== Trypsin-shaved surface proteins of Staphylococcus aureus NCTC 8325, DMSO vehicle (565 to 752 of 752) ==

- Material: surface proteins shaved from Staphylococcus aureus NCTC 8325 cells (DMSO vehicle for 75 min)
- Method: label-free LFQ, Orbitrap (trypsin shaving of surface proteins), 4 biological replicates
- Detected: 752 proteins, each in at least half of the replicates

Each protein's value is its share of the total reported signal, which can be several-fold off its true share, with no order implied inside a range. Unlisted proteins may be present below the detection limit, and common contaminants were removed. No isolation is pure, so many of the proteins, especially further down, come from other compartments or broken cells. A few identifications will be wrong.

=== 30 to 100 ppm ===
- arcC2 (Carbamate kinase 2)
- asd (Aspartate-semialdehyde dehydrogenase)
- cpfC (Coproporphyrin III ferrochelatase)
- dnaJ (Chaperone protein DnaJ)
- guaC (GMP reductase)
- hemC (Porphobilinogen deaminase)
- lacG (6-phospho-beta-galactosidase)
- murC (UDP-N-acetylmuramate--L-alanine ligase)
- murI (Glutamate racemase)
- pdxT (Pyridoxal 5'-phosphate synthase subunit PdxT)
- polC (DNA polymerase III PolC-type)
- purD (Phosphoribosylamine--glycine ligase)
- pxpA (5-oxoprolinase subunit A)
- ruvB (Holliday junction branch migration complex subunit RuvB)
- saeR (Response regulator SaeR)
- SAOUHSC_00002 (DNA polymerase III subunit beta)
- SAOUHSC_00162 (Type I site-specific deoxyribonuclease, HsdR family, putative)
- SAOUHSC_00195 (Acetyl-CoA acetyltransferase, putative)
- SAOUHSC_00196 (enoyl-CoA hydratase)
- SAOUHSC_00197 (Glutaryl-CoA dehydrogenase)
- SAOUHSC_00437 (Uncharacterized protein)
- SAOUHSC_00514 (NYN domain-containing protein)
- SAOUHSC_00538 (Haloacid dehalogenase-like hydrolase, putative)
- SAOUHSC_00848 (Fe-S cluster assembly protein SufD)
- SAOUHSC_00895 (Glutamate dehydrogenase)
- SAOUHSC_00958 (Serine protease HtrA-like)
- SAOUHSC_01009 (N5-carboxyaminoimidazole ribonucleotide synthase)
- SAOUHSC_01069 (SCP-like extracellular protein)
- SAOUHSC_01153 (Pyridoxal phosphate homeostasis protein)
- SAOUHSC_01192 (Uncharacterized protein)
- SAOUHSC_01253 (FtsK domain-containing protein)
- SAOUHSC_01254 (HTH gntR-type domain-containing protein)
- SAOUHSC_01266 (2-oxoacid:acceptor oxidoreductase subunit alpha)
- SAOUHSC_01267 (2-oxoacid:ferredoxin oxidoreductase subunit beta)
- SAOUHSC_01438 (Scaffold protein Nfu/NifU N-terminal domain-containing protein)
- SAOUHSC_01604 (VOC domain-containing protein)
- SAOUHSC_01606 (Peptidase T, putative)
- SAOUHSC_01723 (ATP-dependent RecD2 DNA helicase)
- SAOUHSC_01791 (Primosomal protein DnaI)
- SAOUHSC_01840 (Transglycosylase domain protein)
- SAOUHSC_01847 (N-acetyltransferase domain-containing protein)
- SAOUHSC_01920 (Lipoprotein)
- SAOUHSC_02043 (Phage head protein, putative)
- SAOUHSC_02276 (MutS domain V protein)
- SAOUHSC_02352 (UDP-N-acetylglucosamine 2-epimerase)
- SAOUHSC_02370 (N-acetyltransferase domain-containing protein)
- SAOUHSC_02744 (Amino acid ABC transporter, ATP-binding protein, putative)
- SAOUHSC_02759 (DUF1307 domain-containing protein)
- SAOUHSC_02760 (Glutamate synthase alpha subunit, putative)
- SAOUHSC_02827 (Uncharacterized protein)
- SAOUHSC_02912 (PhnB-like domain-containing protein)
- SAOUHSC_02971 (Aureolysin, putative)
- tcaA (Membrane-associated protein TcaA)
- tpiA (Triosephosphate isomerase)
- uvrC (UvrABC system protein C)

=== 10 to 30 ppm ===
- acpP (Acyl carrier protein)
- apt (Adenine phosphoribosyltransferase)
- coaE (Dephospho-CoA kinase)
- def (Peptide deformylase)
- femB (Aminoacyltransferase FemB)
- glcB (PTS system glucoside-specific EIICBA component)
- gmk (Guanylate kinase)
- hly (Alpha-hemolysin)
- hslO (33 kDa chaperonin)
- hslV (ATP-dependent protease subunit HslV)
- lysA (Diaminopimelate decarboxylase)
- mnmE (tRNA modification GTPase MnmE)
- msrR (Regulatory protein MsrR)
- nanE (Putative N-acetylmannosamine-6-phosphate 2-epimerase)
- nusB (Transcription antitermination protein NusB)
- pepT (Peptidase T)
- pgi (Glucose-6-phosphate isomerase)
- pth (Peptidyl-tRNA hydrolase)
- purC (Phosphoribosylaminoimidazole-succinocarboxamide synthase)
- purM (Phosphoribosylformylglycinamidine cyclo-ligase)
- rlmH (Ribosomal RNA large subunit methyltransferase H)
- rnc (Ribonuclease 3)
- rnr (Ribonuclease R)
- rot (HTH-type transcriptional regulator rot)
- rpiA (Ribose-5-phosphate isomerase A)
- rsgA (Putative ribosome biogenesis GTPase RsgA)
- rsmA (Ribosomal RNA small subunit methyltransferase A)
- SAOUHSC_00156 (DUF871 domain-containing protein)
- SAOUHSC_00239 (Ribokinase, putative)
- SAOUHSC_00253 (Uncharacterized protein)
- SAOUHSC_00309 (3-beta hydroxysteroid dehydrogenase/isomerase domain-containing protein)
- SAOUHSC_00319 (Luciferase-like domain-containing protein)
- SAOUHSC_00349 (Single-stranded DNA-binding protein)
- SAOUHSC_00481 (RQC P-site tRNA stabilizing factor)
- SAOUHSC_00507 (DNA repair protein radA)
- SAOUHSC_00548 (Glycosyl transferase family 1 domain-containing protein)
- SAOUHSC_00579 (Phosphomevalonate kinase)
- SAOUHSC_00637 (ABC transporter domain-containing protein)
- SAOUHSC_00647 (ABC transporter ATP-binding protein)
- SAOUHSC_00652 (Iron compound ABC transporter, ATP-binding protein)
- SAOUHSC_00655 (DhaK domain-containing protein)
- SAOUHSC_00679 (HTH lysR-type domain-containing protein)
- SAOUHSC_00688 (Cytokinin riboside 5'-monophosphate phosphoribohydrolase)
- SAOUHSC_00712 (NADP-dependent oxidoreductase domain-containing protein)
- SAOUHSC_00727 (Carboxyltransferase domain-containing protein)
- SAOUHSC_00756 (Glycerate kinase)
- SAOUHSC_00788 (Gluconeogenesis factor)
- SAOUHSC_00909 (Cof-type HAD-IIB family hydrolase)
- SAOUHSC_00925 (ABC transporter domain-containing protein)
- SAOUHSC_01034 (TrkA family potassium uptake protein)
- SAOUHSC_01050 (DUF4064 domain-containing protein)
- SAOUHSC_01071 (Glycerophosphoryl diester phosphodiesterase, putative)
- SAOUHSC_01125 (Staphylococcal/Streptococcal toxin beta-grasp domain-containing protein)
- SAOUHSC_01175 (Fibronectin-binding protein A-related)
- SAOUHSC_01249 (Riboflavin biosynthesis protein RibF)
- SAOUHSC_01255 (Peptidase M16 C-terminal domain-containing protein)
- SAOUHSC_01323 (Cof-type HAD-IIB family hydrolase)
- SAOUHSC_01362 (4-oxalocrotonate tautomerase, putative)
- SAOUHSC_01413 (Uncharacterized protein SAOUHSC_01413)
- SAOUHSC_01415 (VOC domain-containing protein)
- SAOUHSC_01433 (DegV family protein)
- SAOUHSC_01475 (N-acetyl-alpha-D-glucosaminyl L-malate synthase BshA)
- SAOUHSC_01496 (Cytidylate kinase)
- SAOUHSC_01499 (Uncharacterized protein)
- SAOUHSC_01597 (Pyrroline-5-carboxylate reductase)
- SAOUHSC_01627 (Lipoprotein)
- SAOUHSC_01700 (CP-type G domain-containing protein)
- SAOUHSC_01701 (YqeG family HAD IIIA-type phosphatase)
- SAOUHSC_01800 (Two-component response regulator, putative)
- SAOUHSC_01802 (citrate synthase (unknown stereospecificity))
- SAOUHSC_01872 (NAD(P)/FAD-dependent oxidoreductase)
- SAOUHSC_01882 (Serine aminopeptidase S33 domain-containing protein)
- SAOUHSC_01890 (FAD-dependent urate hydroxylase HpyO/Asp monooxygenase CreE-like FAD/NAD(P)-binding domain-containing protein)
- SAOUHSC_01918 (Excalibur calcium-binding domain-containing protein)
- SAOUHSC_01967 (ABC transporter, ATP-binding protein, putative)
- SAOUHSC_02013 (Uncharacterized protein SAOUHSC_02013)
- SAOUHSC_02014 (Cytosolic protein)
- SAOUHSC_02023 (Bifunctional autolysin)
- SAOUHSC_02036 (Phage structural protein, putative)
- SAOUHSC_02059 (Phi PVL orf 52-like protein)
- SAOUHSC_02079 (Conserved hypothetical phage protein)
- SAOUHSC_02096 (YtxH domain-containing protein)
- SAOUHSC_02125 (His repressor)
- SAOUHSC_02158 (Aminotransferase class I/classII large domain-containing protein)
- SAOUHSC_02268 (Sucrose-6-phosphate dehydrogenase, putative)
- SAOUHSC_02274 (ABC transporter, ATP-binding protein, putative)
- SAOUHSC_02525 (Efflux RND transporter permease subunit)
- SAOUHSC_02529 (Glyoxalase-like domain-containing protein)
- SAOUHSC_02549 (Molybdenum ABC transporter, periplasmic molybdate-binding protein)
- SAOUHSC_02582 (Putative formate dehydrogenase SAOUHSC_02582)
- SAOUHSC_02650 (Uncharacterized lipoprotein SAOUHSC_02650)
- SAOUHSC_02654 (Ferredoxin--NADP reductase)
- SAOUHSC_02723 (Glycerate kinase, putative)
- SAOUHSC_02724 (Uncharacterized protein)
- SAOUHSC_02747 (YdhG-like domain-containing protein)
- SAOUHSC_02829 (Putative NAD(P)H nitroreductase SAOUHSC_02829)
- SAOUHSC_02911 (Epoxyqueuosine reductase QueH)
- sodM (Superoxide dismutase [Mn/Fe] 2)
- srrB (Sensor protein SrrB)
- tarI (Ribitol-5-phosphate cytidylyltransferase 1)
- tarL (Teichoic acid ribitol-phosphate polymerase TarL)
- truB (tRNA pseudouridine synthase B)
- ung (Uracil-DNA glycosylase)
- vraR (Response regulator protein VraR)
- xpt (Xanthine phosphoribosyltransferase)
- ybeY (Endoribonuclease YbeY)

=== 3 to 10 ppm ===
- clfA (Clumping factor A)
- coaW (Type II pantothenate kinase)
- ctsR (Transcriptional regulator CtsR)
- folE2 (GTP cyclohydrolase FolE2)
- lipM (Octanoyltransferase LipM)
- lytN (Probable cell wall hydrolase LytN)
- nreC (Oxygen regulatory protein NreC)
- recX (Regulatory protein RecX)
- rnmV (Ribonuclease M5)
- rsbW (Serine-protein kinase RsbW)
- SAOUHSC_00018 (Replicative DNA helicase)
- SAOUHSC_00052 (Uncharacterized lipoprotein SAOUHSC_00052)
- SAOUHSC_00054 (Uncharacterized lipoprotein SAOUHSC_00054)
- SAOUHSC_00179 (Gfo/Idh/MocA family oxidoreductase)
- SAOUHSC_00406 (Cytosolic protein)
- SAOUHSC_00903 (Signal peptidase IB, putative)
- SAOUHSC_01055 (Inositol monophosphatase family protein, putative)
- SAOUHSC_01282 (Glutathione peroxidase)
- SAOUHSC_01859 (UPF0354 protein SAOUHSC_01859)
- SAOUHSC_02086 (PV83 orf 4-like protein-related protein)
- SAOUHSC_02134 (Nitric oxide synthase oxygenase)
- SAOUHSC_02465 (Uncharacterized hydrolase SAOUHSC_02465)
- SAOUHSC_03016 (NodB homology domain-containing protein)
- ssl10 (Staphylococcal superantigen-like 10)

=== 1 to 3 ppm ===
- isdA (Iron-regulated surface determinant protein A)
- SAOUHSC_01949 (Intracellular serine protease, putative)
- SAOUHSC_02264 (Accessory gene regulator protein C)